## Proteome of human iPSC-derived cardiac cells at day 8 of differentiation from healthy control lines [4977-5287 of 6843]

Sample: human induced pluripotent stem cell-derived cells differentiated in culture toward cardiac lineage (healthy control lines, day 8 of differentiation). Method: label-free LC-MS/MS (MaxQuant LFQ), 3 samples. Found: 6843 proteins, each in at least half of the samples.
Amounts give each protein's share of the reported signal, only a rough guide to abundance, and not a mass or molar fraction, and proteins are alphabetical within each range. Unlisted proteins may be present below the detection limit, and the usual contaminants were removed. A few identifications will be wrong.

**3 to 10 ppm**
Gene name,Protein name
ABHD6,Monoacylglycerol lipase ABHD6
ACTG1,"Actin, cytoplasmic 2"
AFF4,AF4/FMR2 family member 4
AFG2B,ATPase family gene 2 protein homolog B
AGTPBP1,Cytosolic carboxypeptidase 1
AKT2,RAC-beta serine/threonine-protein kinase
ALG13,UDP-N-acetylglucosamine transferase subunit ALG13
AMOT,Angiomotin
ANPEP,Aminopeptidase N
AP1G2,AP-1 complex subunit gamma-like 2
APPL2,DCC-interacting protein 13-beta
ARB2A,Cotranscriptional regulator ARB2A
ARFGEF2,Brefeldin A-inhibited guanine nucleotide-exchange protein 2
ARHGAP10,Rho GTPase-activating protein 10
ARHGEF12,Rho guanine nucleotide exchange factor 12
ARL8A,ADP-ribosylation factor-like protein 8A
ARRB1,Beta-arrestin-1
ASAP1,"Arf-GAP with SH3 domain, ANK repeat and PH domain-containing protein 1"
ASPM,Abnormal spindle-like microcephaly-associated protein
ATG12,Ubiquitin-like protein ATG12
ATG2B,Autophagy-related protein 2 homolog B
ATP11A,Phospholipid-transporting ATPase IH
ATRAID,All-trans retinoic acid-induced differentiation factor
ATXN3,Ataxin-3
AVL9,Late secretory pathway protein AVL9 homolog
B4GALT1,"Beta-1,4-galactosyltransferase 1"
B4GALT5,"Beta-1,4-galactosyltransferase 5"
BABAM2,BRISC and BRCA1-A complex member 2
BCAR1,Breast cancer anti-estrogen resistance protein 1
BCAS3,BCAS3 microtubule associated cell migration factor
BCOR,BCL-6 corepressor
BICD2,Protein bicaudal D homolog 2
BMP7,Bone morphogenetic protein 7
BOD1L1,Biorientation of chromosomes in cell division protein 1-like 1
BRD9,Bromodomain-containing protein 9
BTBD2,BTB/POZ domain-containing protein 2
BUB1B,Mitotic checkpoint serine/threonine-protein kinase BUB1 beta
BUD13,BUD13 homolog
BUD23,18S rRNA (guanine-N(7))-methyltransferase
C1GALT1C1,C1GALT1-specific chaperone 1
C2CD5,C2 domain-containing protein 5
CAB39L,Calcium-binding protein 39-like
CALB1,Calbindin
CAMLG,Guided entry of tail-anchored proteins factor CAMLG
CAMSAP3,Calmodulin-regulated spectrin-associated protein 3
CANT1,Soluble calcium-activated nucleotidase 1
CAPN5,Calpain-5
CAPN6,Calpain-6
CCDC91,Coiled-coil domain-containing protein 91
CCNY,Cyclin-Y
CD47,Leukocyte surface antigen CD47
CD99L2,CD99 antigen-like protein 2
CDC25C,M-phase inducer phosphatase 3
CDC42EP1,Cdc42 effector protein 1
CDH3,Cadherin-3
CDK12,Cyclin-dependent kinase 12
CDK19/CDK8,Cyclin-dependent kinase 19
CERS1,Ceramide synthase 1
CFAP298,Cilia- and flagella-associated protein 298
CFB,Complement factor B
CHD6,Chromodomain-helicase-DNA-binding protein 6
CHEK2,Serine/threonine-protein kinase Chk2
CHML,Rab proteins geranylgeranyltransferase component A 2
CHMP4A,Charged multivesicular body protein 4a
CHPF,Chondroitin sulfate synthase 2
CKS2,Cyclin-dependent kinases regulatory subunit 2
CLCN7,H(+)/Cl(-) exchange transporter 7
CLK2,Dual specificity protein kinase CLK2
CLK3,Dual specificity protein kinase CLK3
CMTM4,CKLF-like MARVEL transmembrane domain-containing protein 4
CNOT3,CCR4-NOT transcription complex subunit 3
CNOT6L,CCR4-NOT transcription complex subunit 6-like
COG3,Conserved oligomeric Golgi complex subunit 3
COG6,Conserved oligomeric Golgi complex subunit 6
COMMD10,COMM domain-containing protein 10
COMMD7,COMM domain-containing protein 7
CPT1A,"Carnitine O-palmitoyltransferase 1, liver isoform"
CREBZF,CREB/ATF bZIP transcription factor
CREG1,Protein CREG1
CROT,Peroxisomal carnitine O-octanoyltransferase
DACH1,Dachshund homolog 1
DCAF16,DDB1- and CUL4-associated factor 16
DGAT1,Diacylglycerol O-acyltransferase 1
DHRS13,Dehydrogenase/reductase SDR family member 13
DIAPH3,Protein diaphanous homolog 3
DKK1,Dickkopf-related protein 1
DNAJC17,DnaJ homolog subfamily C member 17
DOK4,Docking protein 4
DTNA,Dystrobrevin alpha
DUS3L,tRNA-dihydrouridine(47) synthase [NAD(P)(+)]-like
E2F4,Transcription factor E2F4
EIF1B,Eukaryotic translation initiation factor 1b
EIF2D,Eukaryotic translation initiation factor 2D
ELF2,ETS-related transcription factor Elf-2
EML3,Echinoderm microtubule-associated protein-like 3
ERBIN,Erbin
ERCC4,DNA repair endonuclease XPF
ERF,ETS domain-containing transcription factor ERF
F8A1,40-kDa huntingtin-associated protein
FAM118A,Protein FAM118A
FBLIM1,Filamin-binding LIM protein 1
FBXL19,F-box/LRR-repeat protein 19
FBXO2,F-box only protein 2
FGD4,"FYVE, RhoGEF and PH domain-containing protein 4"
FHIP2A,FHF complex subunit HOOK interacting protein 2A
FKBP14,Peptidyl-prolyl cis-trans isomerase FKBP14
FLVCR1,Choline/ethanolamine transporter FLVCR1
FLYWCH2,FLYWCH family member 2
FMC1/LUC7L2,Protein FMC1 homolog
FTSJ1,tRNA (cytidine(32)/guanosine(34)-2'-O)-methyltransferase
FZD2,Frizzled-2
GCAT,"2-amino-3-ketobutyrate coenzyme A ligase, mitochondrial"
GEMIN6,Gem-associated protein 6
GGCX,Vitamin K-dependent gamma-carboxylase
GIT2,ARF GTPase-activating protein GIT2
GNB1L,Guanine nucleotide-binding protein subunit beta-like protein 1
GRB10,Growth factor receptor-bound protein 10
GREB1L,GREB1-like protein
GRN,Progranulin
GSTT1,Glutathione S-transferase theta-1
GSTT2B/GSTT2,Glutathione S-transferase theta-2B
GTF2H4,General transcription factor IIH subunit 4
GTPBP10,GTP-binding protein 10
H1-6,Histone H1t
HARS2,"Histidine--tRNA ligase, mitochondrial"
HCN4,Potassium/sodium hyperpolarization-activated cyclic nucleotide-gated channel 4
HHIP,Hedgehog-interacting protein
HIC2,Hypermethylated in cancer 2 protein
HIF1AN,Hypoxia-inducible factor 1-alpha inhibitor
HIVEP1,Zinc finger protein 40
HOMER3,Homer protein homolog 3
HOOK1,Protein Hook homolog 1
HPS3,BLOC-2 complex member HPS3
HS1BP3,HCLS1-binding protein 3
HYCC1,Hyccin
IFT22,Intraflagellar transport protein 22 homolog
IFT74,Intraflagellar transport protein 74 homolog
IKBKG,NF-kappa-B essential modulator
INA,Alpha-internexin
ITCH,E3 ubiquitin-protein ligase Itchy homolog
ITGA1,Integrin alpha-1
ITGA2,Integrin alpha-2
ITPRIP,"Inositol 1,4,5-trisphosphate receptor-interacting protein"
JPH1,Junctophilin-1
KIAA0319L,Dyslexia-associated protein KIAA0319-like protein
KIF15,Kinesin-like protein KIF15
KLHDC4,Kelch domain-containing protein 4
LAGE3,EKC/KEOPS complex subunit LAGE3
LGALS3,Galectin-3
LGI2,Leucine-rich repeat LGI family member 2
LPCAT2,Lysophosphatidylcholine acyltransferase 2
LRRC57,Leucine-rich repeat-containing protein 57
LRSAM1,E3 ubiquitin-protein ligase LRSAM1
MAEA,E3 ubiquitin-protein transferase MAEA
MAU2,MAU2 chromatid cohesion factor homolog
MCC,Colorectal mutant cancer protein
MED28,Mediator of RNA polymerase II transcription subunit 28
MICAL3,[F-actin]-monooxygenase MICAL3
MICALL1,MICAL-like protein 1
MIXL1,Homeobox protein MIXL1
MMAA,"Methylmalonic aciduria type A protein, mitochondrial"
MME,Neprilysin
MMTAG2,Multiple myeloma tumor-associated protein 2
MTF2,Metal-response element-binding transcription factor 2
MTHFSD,Methenyltetrahydrofolate synthase domain-containing protein
MTMR2,"Phosphatidylinositol-3,5-bisphosphate 3-phosphatase MTMR2"
MVB12A,Multivesicular body subunit 12A
MXRA5,Matrix-remodeling-associated protein 5
MYD88,Myeloid differentiation primary response protein MyD88
N4BP2,NEDD4-binding protein 2
NAA16,"N-alpha-acetyltransferase 16, NatA auxiliary subunit"
NAB1,NGFI-A-binding protein 1
NCAPH2,Condensin-2 complex subunit H2
NKIRAS2,NF-kappa-B inhibitor-interacting Ras-like protein 2
NMT2,Glycylpeptide N-tetradecanoyltransferase 2
NODAL,Nodal homolog
NOL12,Nucleolar protein 12
NOMO1,BOS complex subunit NOMO1
NOS1AP,Carboxyl-terminal PDZ ligand of neuronal nitric oxide synthase protein
NT5C3A,Cytosolic 5'-nucleotidase 3A
OCLN,Occludin
OSBPL5,Oxysterol-binding protein-related protein 5
OTUD7B,OTU domain-containing protein 7B
PALD1,Paladin
PAPOLG,Poly(A) polymerase gamma
PAPSS2,Bifunctional 3'-phosphoadenosine 5'-phosphosulfate synthase 2
PBK,Lymphokine-activated killer T-cell-originated protein kinase
PCGF2,Polycomb group RING finger protein 2
PCIF1,mRNA (2'-O-methyladenosine-N(6)-)-methyltransferase
PDK2,"[Pyruvate dehydrogenase (acetyl-transferring)] kinase isozyme 2, mitochondrial"
PDSS2,All trans-polyprenyl-diphosphate synthase PDSS2
PDZRN3,E3 ubiquitin-protein ligase PDZRN3
PHAX,Phosphorylated adapter RNA export protein
PHC1,Polyhomeotic-like protein 1
PHF21A,PHD finger protein 21A
PHF23,PHD finger protein 23
PHKA2,"Phosphorylase b kinase regulatory subunit alpha, liver isoform"
PHLPP1,PH domain leucine-rich repeat-containing protein phosphatase 1
PHYH,"Phytanoyl-CoA dioxygenase, peroxisomal"
PHYHD1,Phytanoyl-CoA dioxygenase domain-containing protein 1
PKNOX2,Homeobox protein PKNOX2
PLD2,Phospholipase D2
PLEKHO2,Pleckstrin homology domain-containing family O member 2
PNPLA8,Calcium-independent phospholipase A2-gamma
POLE3,DNA polymerase epsilon subunit 3
POLR3C,DNA-directed RNA polymerase III subunit RPC3
POPDC1,Popeye domain-containing protein 1
PPP1R21,Protein phosphatase 1 regulatory subunit 21
PREPL,Prolyl endopeptidase-like
PRKCA,Protein kinase C alpha type
PURA,Transcriptional activator protein Pur-alpha
PYCR3,Pyrroline-5-carboxylate reductase 3
RAB33B,Ras-related protein Rab-33B
RABEP1,Rab GTPase-binding effector protein 1
RBM4B,RNA-binding protein 4B
RBSN,Rabenosyn-5
REEP3,Receptor expression-enhancing protein 3
RGPD5,RANBP2-like and GRIP domain-containing protein 5/6
RILPL1,RILP-like protein 1
RIOK1,Serine/threonine-protein kinase RIO1
RNPC3,RNA-binding region-containing protein 3
RPS19BP1,Active regulator of SIRT1
RWDD1,RWD domain-containing protein 1
RWDD4,RWD domain-containing protein 4
S100A4,Protein S100-A4
SFT2D3,Vesicle transport protein SFT2C
SGF29,SAGA-associated factor 29
SKA3,Spindle and kinetochore-associated protein 3
SLC26A2,Sulfate transporter
SLC26A6,Solute carrier family 26 member 6
SLC27A1,Long-chain fatty acid transport protein 1
SLC2A8,"Solute carrier family 2, facilitated glucose transporter member 8"
SLC30A1,Proton-coupled zinc antiporter SLC30A1
SLC30A7,Zinc transporter 7
SLC37A4,Glucose-6-phosphate exchanger SLC37A4
SLC38A2,Sodium-coupled neutral amino acid symporter 2
SLC41A3,Solute carrier family 41 member 3
SMARCAL1,SWI/SNF-related matrix-associated actin-dependent regulator of chromatin subfamily A-like protein 1
SMG5,Nonsense-mediated mRNA decay factor SMG5
SMPDL3B,Acid sphingomyelinase-like phosphodiesterase 3b
SMYD3,Histone-lysine N-methyltransferase SMYD3
SNCG,Gamma-synuclein
SORBS1,Sorbin and SH3 domain-containing protein 1
SPATA20,Spermatogenesis-associated protein 20
SPATS2,Spermatogenesis-associated serine-rich protein 2
SPECC1,Cytospin-B
SPOCK3,Testican-3
SRCAP,Helicase SRCAP
STAMBP,STAM-binding protein
STK10,Serine/threonine-protein kinase 10
STK11IP,Serine/threonine-protein kinase 11-interacting protein
STRA6,Receptor for retinol uptake STRA6
SUCO,SUN domain-containing ossification factor
SUGP1,SURP and G-patch domain-containing protein 1
TACC3,Transforming acidic coiled-coil-containing protein 3
TAF1C,TATA box-binding protein-associated factor RNA polymerase I subunit C
TAF2,Transcription initiation factor TFIID subunit 2
TAF4,Transcription initiation factor TFIID subunit 4
TBC1D24,TBC1 domain family member 24
TBP/TBPL2,TATA-box-binding protein
TCF7L1,Transcription factor 7-like 1
TCP11L1,T-complex protein 11-like protein 1
TEFM,"Transcription elongation factor, mitochondrial"
TENT2,Poly(A) RNA polymerase GLD2
TERF1,Telomeric repeat-binding factor 1
TIMM8A,Mitochondrial import inner membrane translocase subunit Tim8 A
TK1,"Thymidine kinase, cytosolic"
TMEM160,Transmembrane protein 160
TMEM177,Transmembrane protein 177
TMEM94,Transmembrane protein 94
TOM1L1,TOM1-like protein 1
TOM1L2,TOM1-like protein 2
TOMM6,Mitochondrial import receptor subunit TOM6 homolog
TONSL,Tonsoku-like protein
TOP3A,DNA topoisomerase 3-alpha
TRAPPC6B,Trafficking protein particle complex subunit 6B
TRIM26,Tripartite motif-containing protein 26
TRMT11,tRNA (guanine(10)-N(2))-methyltransferase TRMT11
TRMT61B,"tRNA (adenine(58)-N(1))-methyltransferase, mitochondrial"
TSC22D2,TSC22 domain family protein 2
TSKU,Tsukushi
TTC5,Tetratricopeptide repeat protein 5
TXNL4A,Thioredoxin-like protein 4A
UBE2A,Ubiquitin-conjugating enzyme E2 A
UBE2H,Ubiquitin-conjugating enzyme E2 H
UBE2V2,Ubiquitin-conjugating enzyme E2 variant 2
UBXN6,UBX domain-containing protein 6
USP13,Ubiquitin carboxyl-terminal hydrolase 13
USP4,Ubiquitin carboxyl-terminal hydrolase 4
VAMP7,Vesicle-associated membrane protein 7
VANGL2,Vang-like protein 2
VMA22,Vacuolar ATPase assembly protein VMA22
WASF1,Actin-binding protein WASF1
WDR19,WD repeat-containing protein 19
WDR24,GATOR2 complex protein WDR24
WDR4,tRNA (guanine-N(7)-)-methyltransferase non-catalytic subunit WDR4
WDR54,WD repeat-containing protein 54
WDR91,WD repeat-containing protein 91
WWOX,WW domain-containing oxidoreductase
YIPF6,Protein YIPF6
ZBTB10,Zinc finger and BTB domain-containing protein 10
ZBTB9,Zinc finger and BTB domain-containing protein 9
ZC3H7B,Zinc finger CCCH domain-containing protein 7B
ZDBF2,DBF4-type zinc finger-containing protein 2
ZDHHC13,Palmitoyltransferase ZDHHC13
ZFY,Zinc finger Y-chromosomal protein
ZMYND11,Zinc finger MYND domain-containing protein 11
ZNF174,Zinc finger protein 174
ZNF362,Zinc finger protein 362
ZNF428,Zinc finger protein 428
ZNF644,Zinc finger protein 644